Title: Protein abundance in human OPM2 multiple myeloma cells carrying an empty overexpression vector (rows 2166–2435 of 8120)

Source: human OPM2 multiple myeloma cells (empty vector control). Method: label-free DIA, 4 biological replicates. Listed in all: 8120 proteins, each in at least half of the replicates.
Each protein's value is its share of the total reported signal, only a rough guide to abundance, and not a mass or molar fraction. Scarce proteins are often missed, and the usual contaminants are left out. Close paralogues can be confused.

rank,symbol,protein_id,protein,share (ppm)
2166,SDF4,Q9BRK5,45 kDa calcium-binding protein,56
2167,SERGEF,Q9UGK8,Secretion-regulating guanine nucleotide exchange factor,56
2168,SMAP1,Q8IYB5,Stromal membrane-associated protein 1,56
2169,DNAAF5,Q86Y56,Dynein axonemal assembly factor 5,56
2170,EIF2B1,Q14232,Translation initiation factor eIF2B subunit alpha,56
2171,WRNIP1,Q96S55,ATPase WRNIP1,56
2172,AACS,Q86V21,Acetoacetyl-CoA synthetase,56
2173,MRGBP,Q9NV56,MRG/MORF4L-binding protein,56
2174,IKZF3,Q9UKT9,Zinc finger protein Aiolos,56
2175,POLR1A,O95602,DNA-directed RNA polymerase I subunit RPA1,56
2176,PPP4R3A,Q6IN85,Serine/threonine-protein phosphatase 4 regulatory subunit 3A,56
2177,METTL1,Q9UBP6,tRNA (guanine-N(7)-)-methyltransferase,56
2178,ASH2L,Q9UBL3,Set1/Ash2 histone methyltransferase complex subunit ASH2,56
2179,IFIT3,O14879,Interferon-induced protein with tetratricopeptide repeats 3,56
2180,RBM12B,Q8IXT5,RNA-binding protein 12B,56
2181,FAM3C,Q92520,Protein FAM3C,56
2182,GUK1,Q16774,Guanylate kinase,55
2183,DCAF13,Q9NV06,DDB1- and CUL4-associated factor 13,55
2184,ETHE1,O95571,"Persulfide dioxygenase ETHE1, mitochondrial",55
2185,CYB5A,P00167,Cytochrome b5,55
2186,MAK16,Q9BXY0,Protein MAK16 homolog,55
2187,NUDT16L1,Q9BRJ7,Tudor-interacting repair regulator protein,55
2188,CWF19L1,Q69YN2,CWF19-like protein 1,55
2189,NKRF,O15226,NF-kappa-B-repressing factor,55
2190,UTP18,Q9Y5J1,U3 small nucleolar RNA-associated protein 18 homolog,55
2191,UNC13B,O14795,Protein unc-13 homolog B,55
2192,SLC25A20,O43772,Mitochondrial carnitine/acylcarnitine carrier protein,55
2193,DERA,Q9Y315,Deoxyribose-phosphate aldolase,55
2194,NDUFA13,Q9P0J0,NADH dehydrogenase [ubiquinone] 1 alpha subcomplex subunit 13,55
2195,NDUFAB1,O14561,"Acyl carrier protein, mitochondrial",55
2196,LPIN1,Q14693,Phosphatidate phosphatase LPIN1,55
2197,KYAT3,Q6YP21,Kynurenine--oxoglutarate transaminase 3,55
2198,ADPGK,Q9BRR6,ADP-dependent glucokinase,55
2199,KGD4,P82909,Alpha-ketoglutarate dehydrogenase component 4,55
2200,ACSL3,O95573,Fatty acid CoA ligase Acsl3,55
2201,ATAD2,Q6PL18,ATPase family AAA domain-containing protein 2,55
2202,CNOT10,Q9H9A5,CCR4-NOT transcription complex subunit 10,55
2203,SCYL1,Q96KG9,N-terminal kinase-like protein,55
2204,TATDN1,Q6P1N9,Deoxyribonuclease TATDN1,55
2205,PDHX,O00330,"Pyruvate dehydrogenase protein X component, mitochondrial",55
2206,PTER,Q96BW5,N-acetyltaurine hydrolase,55
2207,EMC8,O43402,ER membrane protein complex subunit 8,55
2208,ALKBH5,Q6P6C2,RNA demethylase ALKBH5,55
2209,TTC19,Q6DKK2,"Tetratricopeptide repeat protein 19, mitochondrial",55
2210,RHEB,Q15382,GTP-binding protein Rheb,55
2211,MED25,Q71SY5,Mediator of RNA polymerase II transcription subunit 25,55
2212,IRGQ,Q8WZA9,Immunity-related GTPase family Q protein,54
2213,MTHFD1L,Q6UB35,"Monofunctional C1-tetrahydrofolate synthase, mitochondrial",54
2214,NAGK,Q9UJ70,N-acetyl-D-glucosamine kinase,54
2215,HTATSF1,O43719,17S U2 SnRNP complex component HTATSF1,54
2216,PRPF38B,Q5VTL8,Pre-mRNA-splicing factor 38B,54
2217,EIF4E2,O60573,Eukaryotic translation initiation factor 4E type 2,54
2218,GLDC,P23378,"Glycine dehydrogenase (decarboxylating), mitochondrial",54
2219,MRPL21,Q7Z2W9,Large ribosomal subunit protein bL21m,54
2220,TMED2,Q15363,Transmembrane emp24 domain-containing protein 2,54
2221,PEPD,P12955,Xaa-Pro dipeptidase,54
2222,PLEKHA2,Q9HB19,Pleckstrin homology domain-containing family A member 2,54
2223,PICALM,Q13492,Phosphatidylinositol-binding clathrin assembly protein,54
2224,RABL6,Q3YEC7,Rab-like protein 6,54
2225,NIT1,Q86X76,Deaminated glutathione amidase,54
2226,ARAF,P10398,Serine/threonine-protein kinase A-Raf,54
2227,GBA1,P04062,Lysosomal acid glucosylceramidase,54
2228,SELPLG,Q14242,P-selectin glycoprotein ligand 1,54
2229,CWC15,Q9P013,Spliceosome-associated protein CWC15 homolog,54
2230,AGO2,Q9UKV8,Protein argonaute-2,54
2231,KIF22,Q14807,Kinesin-like protein KIF22,54
2232,PURB,Q96QR8,Transcriptional regulator protein Pur-beta,54
2233,HDAC1,Q13547,Histone deacetylase 1,54
2234,DCTN5,Q9BTE1,Dynactin subunit 5,54
2235,TSG101,Q99816,Tumor susceptibility gene 101 protein,54
2236,MTOR,P42345,Serine/threonine-protein kinase mTOR,54
2237,GLMN,Q92990,Glomulin,54
2238,CYB5R1,Q9UHQ9,NADH-cytochrome b5 reductase 1,54
2239,APOO,Q9BUR5,MICOS complex subunit MIC26,53
2240,ZNF622,Q969S3,Cytoplasmic 60S subunit biogenesis factor ZNF622,53
2241,EXOSC7,Q15024,Exosome complex component RRP42,53
2242,PBRM1,Q86U86,Protein polybromo-1,53
2243,MRPL4,Q9BYD3,Large ribosomal subunit protein uL4m,53
2244,PPHLN1,Q8NEY8,Periphilin-1,53
2245,NUDT19,A8MXV4,Acyl-coenzyme A diphosphatase NUDT19,53
2246,NUDCD1,Q96RS6,NudC domain-containing protein 1,53
2247,RRM1,P23921,Ribonucleoside-diphosphate reductase large subunit,53
2248,VPS26B,Q4G0F5,Vacuolar protein sorting-associated protein 26B,53
2249,DYNC1LI2,O43237,Cytoplasmic dynein 1 light intermediate chain 2,53
2250,GIGYF2,Q6Y7W6,GRB10-interacting GYF protein 2,53
2251,CPSF4,O95639,Cleavage and polyadenylation specificity factor subunit 4,53
2252,NOL7,Q9UMY1,U3 small nucleolar RNA-associated protein NOL7,53
2253,CIB1,Q99828,Calcium and integrin-binding protein 1,53
2254,CFAP20,Q9Y6A4,Cilia- and flagella-associated protein 20,53
2255,PAIP1,Q9H074,Polyadenylate-binding protein-interacting protein 1,53
2256,ERLIN2,O94905,Erlin-2,53
2257,PTPRF,P10586,Receptor-type tyrosine-protein phosphatase F,53
2258,MGMT,P16455,Methylated-DNA--protein-cysteine methyltransferase,53
2259,POLR2J,P52435,DNA-directed RNA polymerase II subunit RPB11-a,53
2260,FN3KRP,Q9HA64,Ketosamine-3-kinase,53
2261,ZC3H18,Q86VM9,Zinc finger CCCH domain-containing protein 18,53
2262,YTHDC1,Q96MU7,YTH domain-containing protein 1,53
2263,NOL9,Q5SY16,Polynucleotide 5'-hydroxyl-kinase NOL9,53
2264,FAM114A2,Q9NRY5,Protein FAM114A2,53
2265,PCCB,P05166,"Propionyl-CoA carboxylase beta chain, mitochondrial",53
2266,HERC5,Q9UII4,E3 ISG15--protein ligase HERC5,53
2267,CHMP1A,Q9HD42,Charged multivesicular body protein 1a,53
2268,MYEF2,Q9P2K5,Myelin expression factor 2,53
2269,TRMT2A,Q8IZ69,tRNA (uracil-5-)-methyltransferase homolog A,53
2270,DGLUCY,Q7Z3D6,"D-glutamate cyclase, mitochondrial",52
2271,NFKB2,Q00653,Nuclear factor NF-kappa-B p100 subunit,52
2272,PDE12,Q6L8Q7,"2',5'-phosphodiesterase 12",52
2273,ACADVL,P49748,"Very long-chain specific acyl-CoA dehydrogenase, mitochondrial",52
2274,CNP,P09543,"2',3'-cyclic-nucleotide 3'-phosphodiesterase",52
2275,NOP53,Q9NZM5,Ribosome biogenesis protein NOP53,52
2276,CCDC47,Q96A33,PAT complex subunit CCDC47,52
2277,TTI1,O43156,TELO2-interacting protein 1 homolog,52
2278,MTX1,Q13505,Metaxin-1,52
2279,MYO18A,Q92614,Unconventional myosin-XVIIIa,52
2280,CMC1,Q7Z7K0,COX assembly mitochondrial protein homolog,52
2281,HMGCL,P35914,"Hydroxymethylglutaryl-CoA lyase, mitochondrial",52
2282,PIGT,Q969N2,GPI-anchor transamidase component PIGT,52
2283,CPSF3,Q9UKF6,Cleavage and polyadenylation specificity factor subunit 3,52
2284,SAP30BP,Q9UHR5,SAP30-binding protein,52
2285,RPAP3,Q9H6T3,RNA polymerase II-associated protein 3,52
2286,INTS13,Q9NVM9,Integrator complex subunit 13,52
2287,RPF2,Q9H7B2,Ribosome production factor 2 homolog,52
2288,ATP6V1F,Q16864,V-type proton ATPase subunit F,52
2289,NBEAL1,Q6ZS30,Neurobeachin-like protein 1,52
2290,MAGED2,Q9UNF1,Melanoma-associated antigen D2,52
2291,SNX6,Q9UNH7,Sorting nexin-6,52
2292,FRYL,O94915,Protein furry homolog-like,52
2293,TMX3,Q96JJ7,Protein disulfide-isomerase TMX3,52
2294,KMT2D,O14686,Histone-lysine N-methyltransferase 2D,52
2295,PRRC2A,P48634,Protein PRRC2A,52
2296,ARID3B,Q8IVW6,AT-rich interactive domain-containing protein 3B,52
2297,GON7,Q9BXV9,EKC/KEOPS complex subunit GON7,52
2298,SBF1,O95248,Myotubularin-related protein 5,52
2299,CYTH1,Q15438,Cytohesin-1,52
2300,GHITM,Q9H3K2,Growth hormone-inducible transmembrane protein,52
2301,AURKA,O14965,Aurora kinase A,52
2302,PUM1,Q14671,Pumilio homolog 1,51
2303,CHURC1,Q8WUH1,Protein Churchill,51
2304,BLM,P54132,RecQ-like DNA helicase BLM,51
2305,DDX41,Q9UJV9,Probable ATP-dependent RNA helicase DDX41,51
2306,EHBP1L1,Q8N3D4,EH domain-binding protein 1-like protein 1,51
2307,ADD3,Q9UEY8,Gamma-adducin,51
2308,SIN3A,Q96ST3,Paired amphipathic helix protein Sin3a,51
2309,TGS1,Q96RS0,Trimethylguanosine synthase,51
2310,PPP3R1,P63098,Calcineurin subunit B type 1,51
2311,GSK3B,P49841,Glycogen synthase kinase-3 beta,51
2312,RFC3,P40938,Replication factor C subunit 3,51
2313,ARF6,P62330,ADP-ribosylation factor 6,51
2314,AP3D1,O14617,AP-3 complex subunit delta-1,51
2315,PRP4K,Q13523,Serine/threonine-protein kinase PRP4 homolog,51
2316,SREK1,Q8WXA9,Splicing regulatory glutamine/lysine-rich protein 1,51
2317,FAHD1,Q6P587,"Oxaloacetate tautomerase FAHD1, mitochondrial",51
2318,RMDN3,Q96TC7,Regulator of microtubule dynamics protein 3,51
2319,ARFGAP1,Q8N6T3,ADP-ribosylation factor GTPase-activating protein 1,51
2320,PARD3,Q8TEW0,Partitioning defective 3 homolog,51
2321,SELENOH,Q8IZQ5,Selenoprotein H,51
2322,HACL1,Q9UJ83,2-hydroxyacyl-CoA lyase 1,51
2323,ANAPC2,Q9UJX6,Anaphase-promoting complex subunit 2,51
2324,TIAL1,Q01085,Nucleolysin TIAR,51
2325,AP2A2,O94973,AP-2 complex subunit alpha-2,51
2326,SMARCD1,Q96GM5,SWI/SNF-related matrix-associated actin-dependent regulator of chromatin subfamily D member 1,51
2327,MRPS11,P82912,Small ribosomal subunit protein uS11m,51
2328,MBD2,Q9UBB5,Methyl-CpG-binding domain protein 2,51
2329,SLC2A1,P11166,"Solute carrier family 2, facilitated glucose transporter member 1",51
2330,MRPS6,P82932,Small ribosomal subunit protein bS6m,50
2331,NUCB2,P80303,Nucleobindin-2,50
2332,RUFY3,Q7L099,Protein RUFY3,50
2333,ATP6V1H,Q9UI12,V-type proton ATPase subunit H,50
2334,CUL4B,Q13620,Cullin-4B,50
2335,HELLS,Q9NRZ9,Lymphoid-specific helicase,50
2336,DNAJC3,Q13217,DnaJ homolog subfamily C member 3,50
2337,WDR44,Q5JSH3,WD repeat-containing protein 44,50
2338,ERC1,Q8IUD2,ELKS/Rab6-interacting/CAST family member 1,50
2339,UGDH,O60701,UDP-glucose 6-dehydrogenase,50
2340,HDDC2,Q7Z4H3,5'-deoxynucleotidase HDDC2,50
2341,EGLN1,Q9GZT9,Egl nine homolog 1,50
2342,FOXK1,P85037,Forkhead box protein K1,50
2343,FAF2,Q96CS3,FAS-associated factor 2,50
2344,HLA-DQB1,P01920,"HLA class II histocompatibility antigen, DQ beta 1 chain",50
2345,NOM1,Q5C9Z4,Nucleolar MIF4G domain-containing protein 1,50
2346,CYFIP2,Q96F07,Cytoplasmic FMR1-interacting protein 2,50
2347,JMJD6,Q6NYC1,Bifunctional arginine demethylase and lysyl-hydroxylase JMJD6,50
2348,SEC24A,O95486,Protein transport protein Sec24A,50
2349,NSA2,O95478,Ribosome biogenesis protein NSA2 homolog,50
2350,NUCB1,Q02818,Nucleobindin-1,50
2351,TMEM192,Q8IY95,Transmembrane protein 192,50
2352,TMEM11,P17152,"Transmembrane protein 11, mitochondrial",50
2353,ATXN3,P54252,Ataxin-3,50
2354,ASAH1,Q13510,Acid ceramidase,50
2355,RNF2,Q99496,E3 ubiquitin-protein ligase RING2,50
2356,STAU1,O95793,Double-stranded RNA-binding protein Staufen homolog 1,50
2357,PGM3,O95394,Phosphoacetylglucosamine mutase,49
2358,ACAP1,Q15027,"Arf-GAP with coiled-coil, ANK repeat and PH domain-containing protein 1",49
2359,ACTN1,P12814,Alpha-actinin-1,49
2360,TNS3,Q68CZ2,Tensin-3,49
2361,CARS2,Q9HA77,"Probable cysteine--tRNA ligase, mitochondrial",49
2362,DUSP23,Q9BVJ7,Dual specificity protein phosphatase 23,49
2363,NOL3,O60936,Nucleolar protein 3,49
2364,MRPL53,Q96EL3,Large ribosomal subunit protein mL53,49
2365,MACF1,Q9UPN3,"Microtubule-actin cross-linking factor 1, isoforms 1/2/3/4/5",49
2366,TRMT1L,Q7Z2T5,tRNA (guanine(27)-N(2))-dimethyltransferase,49
2367,PPP2CB,P62714,Serine/threonine-protein phosphatase 2A catalytic subunit beta isoform,49
2368,TRIM65,Q6PJ69,E3 ubiquitin-protein ligase TRIM65,49
2369,KIF13B,Q9NQT8,Kinesin-like protein KIF13B,49
2370,NUDCD3,Q8IVD9,NudC domain-containing protein 3,49
2371,ITGB7,P26010,Integrin beta-7,49
2372,CYBC1,Q9BQA9,Cytochrome b-245 chaperone 1,49
2373,STIM1,Q13586,Stromal interaction molecule 1,49
2374,THOC6,Q86W42,THO complex subunit 6,49
2375,ZPR1,O75312,Zinc finger protein ZPR1,49
2376,HGH1,Q9BTY7,Protein HGH1 homolog,49
2377,CPT1A,P50416,"Carnitine O-palmitoyltransferase 1, liver isoform",49
2378,MRPL50,Q8N5N7,Large ribosomal subunit protein mL50,49
2379,NDRG3,Q9UGV2,Protein NDRG3,49
2380,VRK3,Q8IV63,Serine/threonine-protein kinase VRK3,49
2381,RAB21,Q9UL25,Ras-related protein Rab-21,49
2382,NDUFAF4,Q9P032,NADH dehydrogenase [ubiquinone] 1 alpha subcomplex assembly factor 4,49
2383,GID8,Q9NWU2,Glucose-induced degradation protein 8 homolog,49
2384,PCLAF,Q15004,PCNA-associated factor,49
2385,RNF40,O75150,E3 ubiquitin-protein ligase BRE1B,49
2386,LAMTOR5,O43504,Ragulator complex protein LAMTOR5,49
2387,ARMC6,Q6NXE6,Armadillo repeat-containing protein 6,49
2388,YY1,P25490,Transcriptional repressor protein YY1,49
2389,OXR1,Q8N573,Oxidation resistance protein 1,49
2390,WDR75,Q8IWA0,WD repeat-containing protein 75,49
2391,HIKESHI,Q53FT3,Protein Hikeshi,48
2392,NOL6,Q9H6R4,Nucleolar protein 6,48
2393,RDX,P35241,Radixin,48
2394,PTGR3,Q8N4Q0,Prostaglandin reductase 3,48
2395,EIF4EBP1,Q13541,Eukaryotic translation initiation factor 4E-binding protein 1,48
2396,TBC1D1,Q86TI0,TBC1 domain family member 1,48
2397,PRKAG1,P54619,5'-AMP-activated protein kinase subunit gamma-1,48
2398,AGPAT5,Q9NUQ2,1-acyl-sn-glycerol-3-phosphate acyltransferase epsilon,48
2399,MTX2,O75431,Metaxin-2,48
2400,PIK3C3,Q8NEB9,Phosphatidylinositol 3-kinase catalytic subunit type 3,48
2401,NIPBL,Q6KC79,Nipped-B-like protein,48
2402,NOC4L,Q9BVI4,Nucleolar complex protein 4 homolog,48
2403,C11orf68,Q9H3H3,UPF0696 protein C11orf68,48
2404,POLR1G,O15446,DNA-directed RNA polymerase I subunit RPA34,48
2405,MRM3,Q9HC36,"rRNA methyltransferase 3, mitochondrial",48
2406,MPRIP,Q6WCQ1,Myosin phosphatase Rho-interacting protein,48
2407,WDR70,Q9NW82,WD repeat-containing protein 70,48
2408,HSPA4L,O95757,Heat shock 70 kDa protein 4L,48
2409,MAP4K1,Q92918,Mitogen-activated protein kinase kinase kinase kinase 1,48
2410,C12orf57,Q99622,Protein C10,48
2411,FMR1,Q06787,Fragile X messenger ribonucleoprotein 1,48
2412,CUL3,Q13618,Cullin-3,48
2413,RSRC2,Q7L4I2,Arginine/serine-rich coiled-coil protein 2,48
2414,ALAD,P13716,Delta-aminolevulinic acid dehydratase,48
2415,XPO4,Q9C0E2,Exportin-4,48
2416,FAM98A,Q8NCA5,Protein FAM98A,48
2417,SMNDC1,O75940,Survival of motor neuron-related-splicing factor 30,48
2418,WDHD1,O75717,WD repeat and HMG-box DNA-binding protein 1,48
2419,UBE2C,O00762,Ubiquitin-conjugating enzyme E2 C,48
2420,PDLIM5,Q96HC4,PDZ and LIM domain protein 5,48
2421,RRP1B,Q14684,Ribosomal RNA processing protein 1 homolog B,48
2422,MECR,Q9BV79,"Enoyl-[acyl-carrier-protein] reductase, mitochondrial",48
2423,MINPP1,Q9UNW1,Multiple inositol polyphosphate phosphatase 1,48
2424,TXLNA,P40222,Alpha-taxilin,48
2425,PEA15,Q15121,Astrocytic phosphoprotein PEA-15,48
2426,CNOT3,O75175,CCR4-NOT transcription complex subunit 3,48
2427,XAB2,Q9HCS7,Pre-mRNA-splicing factor SYF1,48
2428,CEP290,O15078,Centrosomal protein of 290 kDa,48
2429,PITPNA,Q00169,Phosphatidylinositol transfer protein alpha isoform,48
2430,CTNNA1,P35221,Catenin alpha-1,47
2431,PHPT1,Q9NRX4,14 kDa phosphohistidine phosphatase,47
2432,ADNP,Q9H2P0,Activity-dependent neuroprotector homeobox protein,47
2433,DBT,P11182,"Lipoamide acyltransferase component of branched-chain alpha-keto acid dehydrogenase complex, mitochondrial",47
2434,EXOC4,Q96A65,Exocyst complex component 4,47
2435,LYPLAL1,Q5VWZ2,Lysophospholipase-like protein 1,47